**Mus musculus Protein kish-A (Tmem167a)**

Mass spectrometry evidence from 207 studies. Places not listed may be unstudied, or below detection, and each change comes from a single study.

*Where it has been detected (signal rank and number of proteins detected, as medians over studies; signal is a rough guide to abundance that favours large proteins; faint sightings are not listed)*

* nucleus pulposus [#790 of 4300 (1 study)]
* pancreas [#1100 of 7400 (2 studies, 880 to 1300)]
* subcutaneous adipose tissue [#1200 of 8700 (1 study)]
* C2C12 myotubes [#1000 of 5400 (2 studies, 430 to 1600)]
* visceral adipose tissue [#1300 of 8700 (1 study)]
* cardiomyocytes [#1000 of 5500 (1 study)]
* peritoneal macrophages [#1200 of 6800 (1 study)]
* cultured microglia [#1200 of 7000 (1 study)]
* cardiac outflow tract [#1200 of 6200 (1 study)]
* thymus [#1400 of 7900 (2 studies, 1300 to 1400)]
* gonadal white adipocytes [#1400 of 7600 (1 study)]
* bone marrow-derived macrophages [#1200 of 6300 (5 studies, 720 to 5300)]
* γδT17 cells [#1400 of 6100 (1 study)]
* hematopoietic progenitor cells [#1500 of 6600 (1 study)]
* ovary [#1800 of 7900 (1 study)]
* pancreatic islets [#1900 of 8400 (3 studies, 1500 to 2200)]
* thoracic aorta [#1800 of 7900 (1 study)]
* colon [#1900 of 8200 (4 studies, 1100 to 3600)]
* tibialis anterior muscle [#1200 of 3000 (1 study)]
* testis [#2000 of 7800 (4 studies, 1300 to 5800)]
* skeletal muscle [#1700 of 5600 (4 studies, 760 to 2400)]
* primary neurons [#2200 of 9200 (1 study)]
* calvarial osteoblasts [#1600 of 4800 (1 study)]
* spleen [#2100 of 8100 (5 studies, 1500 to 4000)]
* quadriceps muscle [#1500 of 4200 (2 studies, 1100 to 2000)]
* small intestine [#1900 of 6900 (1 study)]
* embryonic fibroblasts [#1900 of 6600 (12 studies, middle half 1400 to 2300)]
* cerebral microvessels [#1200 of 2300 (1 study)]
* CD4+ T cells [#2000 of 6700 (4 studies, 1500 to 3300)]
* hepatocytes [#1400 of 3300 (3 studies, 590 to 4400)]
* mast cells [#2100 of 6600 (1 study)]
* hippocampal neurons [#2200 of 7300 (2 studies, 1300 to 3100)]
* C2C12 cells [#2100 of 6100 (2 studies, 1400 to 2800)]
* AML12 cells [#2100 of 5800 (2 studies, 1600 to 2600)]
* gastrocnemius muscle [#1900 of 4700 (2 studies, 1800 to 1900)]
* proximal colon [#2100 of 5900 (1 study)]
* BV-2 cells [#2400 of 7100 (2 studies, 2300 to 2500)]
* IMG microglial cells [#2500 of 7700 (2 studies, 1700 to 3400)]
* cortical neurons [#2300 of 6500 (2 studies, 1900 to 2700)]
* head [#2200 of 5800 (1 study)]
* brown adipose tissue [#2300 of 6000 (5 studies, 1600 to 3800)]
* jejunum [#2200 of 5400 (3 studies, 1700 to 5800)]
* intestine [#2700 of 7800 (2 studies, 2600 to 2800)]
* lymph node fibroblastic reticular cells [#1600 of 2800 (1 study)]
* pancreatic cancer cells [#2600 of 7100 (1 study)]
* activated B cells [#2700 of 7800 (2 studies, 2300 to 3100)]
* distal colon [#2400 of 6000 (1 study)]
* hepatoma cells [#2900 of 8600 (1 study)]
* liver [#2400 of 5700 (29 studies, middle half 1900 to 2700)]
* kidney glomerulus [#3000 of 8800 (1 study)]
* subcutaneous white adipose tissue [#2700 of 6900 (2 studies, 2500 to 2900)]
* cytotoxic T cells [#2800 of 6800 (2 studies, 2700 to 2800)]
* bone marrow neutrophils [#2100 of 3700 (2 studies)]
* retina [#2400 of 4800 (5 studies, 1400 to 3600)]
* cortex [#2900 of 6700 (1 study)]
* gastruloids [#2500 of 5000 (1 study)]
* small intestine epithelium [#2300 of 4200 (2 studies, 1800 to 2900)]
* T cells [#3100 of 7400 (1 study)]
* embryonic stem cells [#2900 of 6600 (8 studies, middle half 2100 to 3900)]
* lens [#2000 of 3200 (1 study)]
* somites [#3100 of 7500 (1 study)]
* sperm [#2500 of 4600 (2 studies, 2400 to 2500)]
* spinal cord [#2700 of 5400 (2 studies, 2200 to 3200)]
* hippocampus [#3100 of 7100 (4 studies, 1500 to 4900)]
* kidney [#3000 of 6700 (5 studies, 2200 to 3200)]
* stomach [#3300 of 8000 (2 studies, 2500 to 4100)]
* lung [#3000 of 6600 (7 studies, 1600 to 3700)]
* cerebellum [#3100 of 7000 (2 studies, 2600 to 3700)]
* hypothalamus [#3100 of 6700 (2 studies, 2500 to 3700)]
* paw skin [#3200 of 6900 (2 studies, 3100 to 3200)]
* calvaria [#2600 of 4600 (1 study)]
* Neuro-2a cells [#3200 of 6900 (3 studies, 1000 to 4200)]
* gastric epithelial cells [#2500 of 4400 (1 study)]
* spinal cord macrophages [#3500 of 8400 (1 study)]
* NIH-3T3 cells [#3200 of 6800 (3 studies, 1800 to 3300)]
* heart [#2900 of 5500 (7 studies, 2400 to 4400)]
* brain [#3200 of 6600 (11 studies, middle half 2800 to 3500)]
* GT1-7 cells [#2600 of 4200 (1 study)]
* fibroblasts [#3500 of 7900 (1 study)]
* blood myeloid cells [#3100 of 6000 (1 study)]
* CD8+ T cells [#3300 of 6700 (6 studies, 1600 to 3600)]
* CLU177 cells [#2600 of 4100 (1 study)]
* microglia [#3200 of 6300 (5 studies, 1200 to 4300)]
* left ventricle [#2800 of 4800 (3 studies, 2800 to 2900)]
* RAW264.7 cells [#3100 of 5700 (2 studies, 2000 to 4300)]
* intestinal epithelial cells [#3500 of 7300 (1 study)]
* pancreatic epithelial cells [#3000 of 5400 (1 study)]
* anterior presomitic mesoderm [#3600 of 7500 (1 study)]
* Hoxb8-derived neutrophils [#2600 of 3900 (1 study)]
* primary myoblasts [#2700 of 4100 (1 study)]
* brain endothelial cells [#3700 of 7200 (1 study)]
* sciatic nerve [#3800 of 7100 (2 studies, 3600 to 4100)]
* liver sinusoidal endothelial cells [#3700 of 6500 (1 study)]
* J774A.1 cells [#3600 of 5900 (1 study)]
* forearm bone [#3700 of 6400 (1 study)]
* pelvis [#3700 of 6100 (1 study)]
* immortalized macrophages [#3400 of 4900 (1 study)]
* posterior presomitic mesoderm [#4200 of 7400 (1 study)]
* Hepa 1-6 cells [#4300 of 7800 (1 study)]
* right ventricle [#3400 of 4900 (1 study)]
* small cell lung cancer cells [#3800 of 5700 (1 study)]
* dorsal root ganglion [#4700 of 8800 (2 studies, 3700 to 5700)]
* round spermatids [#3600 of 5200 (1 study)]
* ileum [#3900 of 6100 (1 study)]
* femur [#4000 of 6200 (1 study)]
* lung fibroblasts [#4500 of 7100 (1 study)]
* tenocytes [#4300 of 6200 (1 study)]
* thalamus [#6000 of 8800 (1 study)]

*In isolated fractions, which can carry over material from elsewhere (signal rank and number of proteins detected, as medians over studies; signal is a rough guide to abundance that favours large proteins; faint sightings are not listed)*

* brain, extracellular vesicles [#420 of 3700 (1 study)]
* bone marrow, membranes [#700 of 8500 (1 study)]
* small intestinal epithelial cells, membranes [#620 of 6400 (1 study)]
* mesothelial cells, membranes [#890 of 6000 (1 study)]
* hepatic stellate cells, membranes [#740 of 3900 (1 study)]
* lung, extracellular vesicles [#770 of 2600 (1 study)]
* C2C12 cells, cytoplasm [#1500 of 6900 (1 study)]
* cortical neuron soma, soma [#1600 of 5800 (1 study)]

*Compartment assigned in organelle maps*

* endoplasmic reticulum and golgi apparatus [E14TG2a cells]

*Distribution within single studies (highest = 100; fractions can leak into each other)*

* cultured microglia 100, microglia 24, BV-2 cells 14
* dorsal spinal cord 100, paw skin 76, dorsal root ganglion 75, sciatic nerve 35
* fractions of neural stem cells: whole 100, nucleus 89, cytosol 38
* somites 100, anterior presomitic mesoderm 73, posterior presomitic mesoderm 44
* fractions of 4T1 cells: blebbisomes 100, 2800 g pellet 84, motile vesicles 73, large extracellular vesicles 44, down to small extracellular vesicles 16

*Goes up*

* activated vs naive, in primary B cells from mouse lymph nodes: 1.9x (n=3)
* LPS and IL-4 (24 h) vs naive, in CD19+ B cells sorted from lymph nodes of adult C57BL/6 mice: 1.9x (n=3)
* anti-CD40 (40 h) vs naive, in B cells purified from lymph nodes of adult C57BL/6 mice: 5.1x (n=3)
* anti-CD40 + IL-4 (40 h) vs naive, in B cells purified from lymph nodes of adult C57BL/6 mice: 3.6x (n=3)
* anti-IgM (40 h) vs naive, in B cells purified from lymph nodes of adult C57BL/6 mice: 6x (n=3)
* anti-IgM + anti-CD40 (40 h) vs naive, in B cells purified from lymph nodes of adult C57BL/6 mice: 5.8x (n=3); this study has 2 more such comparisons
* CD3/CD28 activation for 24 h vs non-stimulated, empty vector, in primary CD4+ T cells from mice transduced with an empty vector: 1.8x (n=4)
* CD3/CD28 activation for 48 h vs non-stimulated, empty vector, in primary CD4+ T cells from mice transduced with an empty vector: 1.7x (n=4)
* Ant2 knockout vs wild type, in CD8 T cells from spleen of mice: quantified only in Ant2 knockout (n=5)
* 2iL to serum/LIF for 3 days vs 2iL, in mouse E14Tg2a embryonic stem cells: quantified only in SL day 3 (n=3)
* 96 h vs 0 h, in mouse embryonic stem cell-derived gastruloids: 2.2x (n=3)
* 120 h vs 0 h, in mouse embryonic stem cell-derived gastruloids: 2.3x (n=3)
* day 4 neutrophils vs day 0 progenitors, control cells, in neutrophils differentiated from mouse Hoxb8 cells for 4 days vs mouse Hoxb8 cell-derived progenitors, before differentiation: 1.8x (n=3)
* high-fat diet-induced obesity vs chow-fed control, in inguinal white adipose tissue of adult male C57BL/6J mice: 2.2x (n=5)
* differentiated enterocyte-like state (Wnt inhibition with IWP-2) vs crypt-like state (Wnt stimulation with CHIR99021), in mini-gut organoids grown from mouse Lgr5+ intestinal stem cells in Matrigel: 1.6x (n=3)
* postnatal day 1 vs embryonic day 15.5, wild type, in whole lenses of postnatal day 1 C57BL/6J mice vs whole lenses of embryonic day 15.5 C57BL/6J mice: 1.5x (n=3)
* CDAHFD vs regular chow, in liver of mice: 1.8x (n=6)
* partial hepatectomy vs control, in liver of mice: 1.5x (n=7)
* bleomycin vs saline, in Vcan heterozygous mice, in lung tissue of mice: 1.6x (n=3)
* IgE, IL-4 and IL-33 vs untreated, in cultured primary mouse mast cells: 1.7x (n=4)
* APP NL-G-F knock-in vs wild type, 6 months old, in CD11b-positive microglia isolated from cerebrum of mice: 1.7x (n=3)
* APP NL-G-F knock-in vs wild type, 12 months old, in CD11b-positive microglia isolated from cerebrum of mice: 2x (n=3)
* 4 weeks vs 1 week of age, in spleen of C57BL/6J mice: 1.6x (n=10)
* high-fat diet vs control diet, in subcutaneous white adipose tissue of adult male C57BL/6 mice: 2.6x (n=6)

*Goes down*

* 4 weeks vs 1 week of age, in brain of C57BL/6J mice: 1.5x (n=9)
* FOXK1 overexpression vs empty vector, both activated with CD3/CD28 for 48 h, in primary CD4+ T cells from mice transduced with a Foxk1 vector vs primary CD4+ T cells from mice transduced with an empty vector: 1.7x (n=4)
* CHIR99021 only (PD0325901 withdrawn) for 1 day vs 2iL, in mouse E14Tg2a embryonic stem cells: 1.6x (n=3)
* PD0325901 only (CHIR99021 withdrawn) for 3 days vs 2iL, in mouse E14Tg2a embryonic stem cells: 1.6x (n=3)
* HCC recurrence vs no recurrence, in distant normal liver tissue of mice with hepatocellular carcinoma: 2.3x (n=7)

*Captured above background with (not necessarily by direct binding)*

* astrocyte TurboID pull-down vs tdTomato control pull-down, both PBS-injected, in streptavidin pull-downs of biotinylated proteins from cortex of adult mice with astrocyte-specific AAV expression: 2.7x (n=3)

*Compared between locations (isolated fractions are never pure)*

* MoVes vs small EVs, in extracellular vesicles from mouse 4T1 breast cancer cells: 4.9x higher (n=3)
* brain capillary fraction vs whole brain lysate, in Mus musculus: 1.8x higher (n=4)
* nucleus vs cytosol, in mouse neural stem cells: 2.3x higher (n=4)